Bos taurus DCN1-like protein (DCUN1D1)

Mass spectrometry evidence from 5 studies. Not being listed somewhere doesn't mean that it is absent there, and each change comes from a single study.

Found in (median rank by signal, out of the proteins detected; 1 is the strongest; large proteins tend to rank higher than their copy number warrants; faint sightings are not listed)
submandibular gland	rank 680 of 3100 (1 study)
kidney	rank 2000 of 5200 (1 study)
arcuate nucleus	rank 2100 of 4300 (1 study)
granulosa cells	rank 2100 of 4100 (1 study)
myoblasts	rank 2800 of 4800 (1 study)